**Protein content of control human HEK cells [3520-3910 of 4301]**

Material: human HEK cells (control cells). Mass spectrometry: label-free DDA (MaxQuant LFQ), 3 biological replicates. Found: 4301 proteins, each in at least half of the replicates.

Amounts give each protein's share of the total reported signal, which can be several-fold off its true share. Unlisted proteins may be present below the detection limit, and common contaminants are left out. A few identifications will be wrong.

3520. BORCS7; 29 ppm
3521. MARK2; 29 ppm
3522. IMP4; 29 ppm
3523. TAF6; 29 ppm
3524. BPI; 29 ppm
3525. CC2D1A; 29 ppm
3526. CHMP2A; 29 ppm
3527. RPF2; 29 ppm, found in 2 of 3
3528. DVL2; 29 ppm
3529. LIN7A; 29 ppm
3530. GSK3B; 29 ppm
3531. ANKHD1; 29 ppm
3532. XXYLT1; 28 ppm
3533. TTF2; 28 ppm
3534. CORO1B; 28 ppm
3535. MMACHC; 28 ppm
3536. VPS36; 28 ppm
3537. EXOC7; 28 ppm
3538. RAB2B; 28 ppm
3539. ZCCHC8; 28 ppm
3540. SENP3; 28 ppm
3541. RCCD1; 28 ppm
3542. DNTTIP2; 28 ppm
3543. PRPF39; 28 ppm
3544. WASHC2C/WASHC2A; 28 ppm
3545. RAB6B; 28 ppm
3546. DBN1; 28 ppm
3547. DCTN4; 28 ppm
3548. TONSL; 28 ppm
3549. GCLC; 28 ppm
3550. MAPK9/MAPK10; 28 ppm
3551. EYA3; 28 ppm
3552. MAN2A1; 28 ppm
3553. PPP3CA; 28 ppm
3554. WASHC4; 28 ppm
3555. HECTD3; 28 ppm
3556. DPP9; 28 ppm
3557. DSP; 28 ppm
3558. PATL1; 28 ppm
3559. PNMA2; 28 ppm
3560. LIMD1; 28 ppm
3561. SAMD4B; 28 ppm
3562. CDC34; 28 ppm
3563. CASP2; 28 ppm
3564. SIRT1; 28 ppm
3565. RNF113A; 28 ppm, found in 2 of 3
3566. SHPRH; 28 ppm, found in 2 of 3
3567. DFFB; 28 ppm
3568. TRIM65; 28 ppm
3569. NSMCE3; 28 ppm
3570. ERI1; 28 ppm
3571. SNAP29; 28 ppm
3572. KIF1A; 28 ppm
3573. LSG1; 28 ppm
3574. SMPDL3B; 27 ppm
3575. SMARCA5; 27 ppm
3576. FIBP; 27 ppm
3577. TRIM24; 27 ppm
3578. MED14; 27 ppm
3579. TUT4; 27 ppm
3580. ZNF428; 27 ppm
3581. ZWILCH; 27 ppm
3582. COL6A1; 27 ppm, found in 2 of 3
3583. TMEM230; 27 ppm, found in 2 of 3
3584. TOX4; 27 ppm
3585. ABRAXAS2; 27 ppm
3586. MAP1LC3B/MAP1LC3B2; 27 ppm, found in 2 of 3
3587. NBN; 27 ppm
3588. SRCAP; 27 ppm
3589. RRP7A; 27 ppm
3590. LIMS1; 27 ppm, found in 2 of 3
3591. NISCH; 27 ppm
3592. POLR3B; 27 ppm
3593. CAMK2G/CAMK2B; 27 ppm
3594. DYNC1LI2; 27 ppm
3595. BDH2; 27 ppm, found in 2 of 3
3596. DCAF1; 27 ppm
3597. DCAF16; 27 ppm
3598. INPPL1; 27 ppm
3599. OMA1; 27 ppm
3600. ALDH4A1; 27 ppm
3601. USP47; 27 ppm
3602. TMEM87A; 27 ppm
3603. GRK2; 27 ppm
3604. NDUFAF1; 27 ppm
3605. PPFIA1; 27 ppm
3606. IPO13; 27 ppm
3607. RPIA; 27 ppm, found in 2 of 3
3608. HIKESHI; 27 ppm
3609. SEC24B; 27 ppm
3610. MNAT1; 27 ppm, found in 2 of 3
3611. CDKN2AIP; 27 ppm
3612. DDX31; 27 ppm
3613. GMPPB; 27 ppm
3614. PNKP; 27 ppm
3615. MED25; 27 ppm
3616. PHF8; 26 ppm
3617. MSMO1; 26 ppm
3618. MORC2; 26 ppm
3619. MAVS; 26 ppm
3620. TRIP10; 26 ppm
3621. NFKB1; 26 ppm
3622. TTC27; 26 ppm
3623. COL4A1; 26 ppm
3624. UBTF; 26 ppm
3625. EGLN1; 26 ppm
3626. SETD3; 26 ppm
3627. MON2; 26 ppm
3628. ULBP3; 26 ppm
3629. SNX18; 26 ppm
3630. B3GAT3; 26 ppm
3631. PTPN23; 26 ppm
3632. ARRB2; 26 ppm
3633. PLBD2; 26 ppm
3634. RSBN1L; 26 ppm
3635. PDK3; 26 ppm
3636. ADGRE5; 26 ppm
3637. PIGT; 26 ppm
3638. SMARCD1; 26 ppm
3639. POLR1H; 26 ppm
3640. NEDD1; 26 ppm
3641. BIRC6; 26 ppm
3642. TMF1; 26 ppm
3643. BET1; 26 ppm, found in 2 of 3
3644. RBP1; 26 ppm, found in 2 of 3
3645. ANKS1A; 26 ppm
3646. C16orf87; 26 ppm
3647. TMEM35B; 26 ppm, found in 2 of 3
3648. EXOC4; 26 ppm
3649. NR2F2; 26 ppm
3650. PLCB3; 26 ppm
3651. ZCCHC17; 26 ppm
3652. TDP2; 26 ppm
3653. INTS4; 26 ppm
3654. ENPP4; 26 ppm
3655. PCF11; 26 ppm
3656. VPS35L; 26 ppm
3657. ARHGAP8; 26 ppm, found in 2 of 3
3658. SLC35E1; 25 ppm
3659. SPIN1; 25 ppm
3660. DAG1; 25 ppm
3661. FASTKD5; 25 ppm
3662. TPMT; 25 ppm
3663. UNK; 25 ppm
3664. KRT8; 25 ppm
3665. DDX51; 25 ppm
3666. UTP6; 25 ppm
3667. MPP1; 25 ppm
3668. PTTG1IP; 25 ppm
3669. MAP7; 25 ppm
3670. STK3; 25 ppm
3671. MAN1A1; 25 ppm
3672. CHAF1B; 25 ppm
3673. PRP4K; 25 ppm
3674. HIGD1A; 25 ppm
3675. NDC80; 25 ppm
3676. PLA2G12A; 25 ppm, found in 2 of 3
3677. ARFGEF2; 25 ppm
3678. MYO19; 25 ppm
3679. FSTL1; 25 ppm
3680. SGF29; 25 ppm
3681. GCAT; 25 ppm
3682. WNK1; 25 ppm
3683. PPP2R5E; 25 ppm
3684. FHIT; 25 ppm
3685. UBAP2; 25 ppm
3686. SP1; 25 ppm
3687. MARS2; 25 ppm
3688. NGLY1; 25 ppm
3689. HPF1; 25 ppm
3690. BAIAP2; 25 ppm
3691. HYCC1; 25 ppm
3692. NAAA; 25 ppm
3693. TBPL1; 25 ppm
3694. ZNF512B; 25 ppm
3695. OTUD6B; 25 ppm, found in 2 of 3
3696. ZMAT2; 25 ppm
3697. GGPS1; 25 ppm
3698. BAG4; 25 ppm
3699. DHODH; 25 ppm
3700. CCDC127; 25 ppm
3701. TFIP11; 25 ppm
3702. TAF10; 24 ppm
3703. MYO1D; 24 ppm
3704. HSF1; 24 ppm, found in 2 of 3
3705. USF1; 24 ppm
3706. PTDSS2; 24 ppm
3707. ARID1A; 24 ppm
3708. OVCA2; 24 ppm, found in 2 of 3
3709. TBC1D9B; 24 ppm
3710. BCR; 24 ppm, found in 2 of 3
3711. IRF2BPL; 24 ppm
3712. MTRF1L; 24 ppm
3713. SEC24A; 24 ppm
3714. TAF9B/TAF9; 24 ppm
3715. RAB12; 24 ppm
3716. PARD3; 24 ppm
3717. SON; 24 ppm
3718. ASCC2; 24 ppm
3719. STRIP1; 24 ppm
3720. CMC1; 24 ppm, found in 2 of 3
3721. KNOP1; 24 ppm
3722. MYO1B; 24 ppm
3723. ABCB6; 24 ppm
3724. CPT1A; 24 ppm
3725. ICMT; 24 ppm, found in 2 of 3
3726. NMES1; 24 ppm
3727. ORC5; 24 ppm
3728. POLR3D; 24 ppm
3729. NACC1; 24 ppm
3730. TMEM14C; 24 ppm
3731. IMP3; 24 ppm
3732. ITPRIP; 24 ppm
3733. COQ8B; 24 ppm
3734. RILPL1; 24 ppm, found in 2 of 3
3735. MAPRE3; 24 ppm
3736. TRIM32; 24 ppm
3737. SKIC3; 24 ppm
3738. SLC25A40; 24 ppm
3739. PRUNE1; 24 ppm
3740. STX8; 24 ppm
3741. ELOA; 24 ppm
3742. OTULINL; 24 ppm
3743. RFK; 24 ppm
3744. ALG2; 24 ppm, found in 2 of 3
3745. SPNS1; 24 ppm
3746. LGMN; 24 ppm
3747. DHX8; 24 ppm, found in 2 of 3
3748. VPS52; 24 ppm
3749. MFGE8; 24 ppm, found in 2 of 3
3750. PDIA5; 24 ppm
3751. EIF4G3; 24 ppm
3752. MAPT; 24 ppm, found in 2 of 3
3753. ZNF768; 24 ppm
3754. PXN; 24 ppm
3755. SNF8; 24 ppm
3756. P3H4; 23 ppm, found in 2 of 3
3757. PDLIM4; 23 ppm, found in 2 of 3
3758. WASHC5; 23 ppm
3759. TAB1; 23 ppm
3760. HLA-B; 23 ppm
3761. NFYB; 23 ppm, found in 2 of 3
3762. RHOT1; 23 ppm, found in 2 of 3
3763. AGAP3; 23 ppm
3764. BICD2; 23 ppm
3765. DNMBP; 23 ppm, found in 2 of 3
3766. SMG9; 23 ppm
3767. RALB; 23 ppm, found in 2 of 3
3768. SBNO1; 23 ppm
3769. SELENOK; 23 ppm, found in 2 of 3
3770. ATG4C; 23 ppm
3771. LPGAT1; 23 ppm
3772. GAP43; 23 ppm
3773. ACY1; 23 ppm
3774. TRAPPC5; 23 ppm, found in 2 of 3
3775. APAF1; 23 ppm
3776. KIF21A; 23 ppm
3777. REPIN1; 23 ppm
3778. IFRD2; 23 ppm
3779. PARG; 23 ppm
3780. CHTF8; 23 ppm
3781. RNF5; 23 ppm
3782. POP4; 23 ppm
3783. ATP6V0A1; 23 ppm
3784. NT5C3B; 23 ppm
3785. ARID1B; 23 ppm
3786. LIG3; 23 ppm
3787. FAM241A; 23 ppm
3788. ITCH; 23 ppm
3789. CARNMT1; 23 ppm
3790. SCAF1; 23 ppm
3791. MORC3; 23 ppm
3792. SLC38A2; 23 ppm, found in 2 of 3
3793. GNB1L; 23 ppm
3794. TYW3; 23 ppm
3795. DCTN3; 23 ppm, found in 2 of 3
3796. INTS2; 23 ppm
3797. MOCS2; 23 ppm
3798. ABL2; 23 ppm
3799. ARGLU1; 23 ppm
3800. RAVER2; 23 ppm, found in 2 of 3
3801. PDE8A; 23 ppm
3802. KATNB1; 23 ppm
3803. SYK; 23 ppm
3804. GTF2A1; 23 ppm, found in 2 of 3
3805. ZC3H13; 23 ppm
3806. LSM14B; 23 ppm, found in 2 of 3
3807. UBE3C; 22 ppm
3808. PTGR2; 22 ppm
3809. RBFA; 22 ppm, found in 2 of 3
3810. MPHOSPH6; 22 ppm
3811. ARFGEF1; 22 ppm
3812. TOP3A; 22 ppm
3813. RAD51C; 22 ppm
3814. MAP3K7; 22 ppm
3815. FN3KRP; 22 ppm
3816. ULK3; 22 ppm
3817. ERCC4; 22 ppm
3818. DLGAP5; 22 ppm, found in 2 of 3
3819. FCHO2; 22 ppm
3820. PRRC2B; 22 ppm
3821. TRMT2A; 22 ppm, found in 2 of 3
3822. TM9SF1; 22 ppm, found in 2 of 3
3823. IKBKG; 22 ppm, found in 2 of 3
3824. FNBP4; 22 ppm
3825. POFUT2; 22 ppm
3826. RMND5A; 22 ppm
3827. MRC2; 22 ppm
3828. C17orf75; 22 ppm
3829. MTMR14; 22 ppm
3830. CUX1; 22 ppm, found in 2 of 3
3831. NOM1; 22 ppm
3832. SPAG5; 22 ppm
3833. RANGRF; 22 ppm, found in 2 of 3
3834. UBE4B; 22 ppm
3835. ARMC8; 22 ppm
3836. MED1; 22 ppm
3837. SKA3; 22 ppm
3838. GIT2; 22 ppm
3839. TARS3; 22 ppm
3840. SNRNP27; 22 ppm, found in 2 of 3
3841. GNAO1; 22 ppm, found in 2 of 3
3842. TMEM38B; 22 ppm, found in 2 of 3
3843. PPM1A; 22 ppm, found in 2 of 3
3844. WRAP53; 22 ppm
3845. MED27; 21 ppm
3846. DDHD2; 21 ppm
3847. TCEAL4; 21 ppm
3848. TGOLN2; 21 ppm
3849. NECAP1; 21 ppm, found in 2 of 3
3850. TTC9C; 21 ppm
3851. FUCA2; 21 ppm
3852. CXorf38; 21 ppm, found in 2 of 3
3853. ATP2C1; 21 ppm
3854. TAF4; 21 ppm, found in 2 of 3
3855. WDR73; 21 ppm
3856. PI4KB; 21 ppm
3857. IQGAP3; 21 ppm
3858. DPY19L1; 21 ppm
3859. MAN2B1; 21 ppm
3860. ANXA3; 21 ppm
3861. HSPA12A; 21 ppm
3862. POLE2; 21 ppm, found in 2 of 3
3863. C2CD5; 21 ppm
3864. DCTN5; 21 ppm
3865. RPTOR; 21 ppm
3866. TMEM165; 21 ppm, found in 2 of 3
3867. SUDS3; 21 ppm
3868. SH2D4A; 21 ppm
3869. MED8; 21 ppm
3870. EHMT1; 21 ppm
3871. SLC5A6; 21 ppm, found in 2 of 3
3872. PXK; 21 ppm, found in 2 of 3
3873. CLYBL; 21 ppm, found in 2 of 3
3874. CDC40; 21 ppm
3875. NAT1; 21 ppm, found in 2 of 3
3876. MED29; 21 ppm, found in 2 of 3
3877. CAMLG; 21 ppm
3878. PARS2; 21 ppm
3879. MGAT2; 21 ppm
3880. PAXX; 20 ppm
3881. GPSM1; 20 ppm
3882. COMMD10; 20 ppm
3883. RIOK1; 20 ppm
3884. AKAP9; 20 ppm
3885. GRPEL2; 20 ppm
3886. EHMT2; 20 ppm
3887. TSC2; 20 ppm
3888. ACAD10; 20 ppm
3889. BOLA3; 20 ppm
3890. PKN1; 20 ppm
3891. SEC24D; 20 ppm
3892. MYO9B; 20 ppm
3893. STK38L; 20 ppm, found in 2 of 3
3894. DIP2B; 20 ppm
3895. NFKBIB; 20 ppm
3896. KIAA2013; 20 ppm
3897. NECAP2; 20 ppm, found in 2 of 3
3898. ARFGAP2; 20 ppm
3899. BRAP; 20 ppm
3900. CKAP2; 20 ppm
3901. ZNF143; 20 ppm
3902. RBPMS/RBPMS2; 20 ppm
3903. MPV17; 20 ppm
3904. RBMS1/RBMS3; 20 ppm
3905. ASB6; 20 ppm
3906. DAGLB; 20 ppm
3907. THEM4; 20 ppm
3908. MICALL1; 20 ppm
3909. WASH2P/WASH3P/WASHC1; 20 ppm
3910. ANKRD28; 20 ppm, found in 2 of 3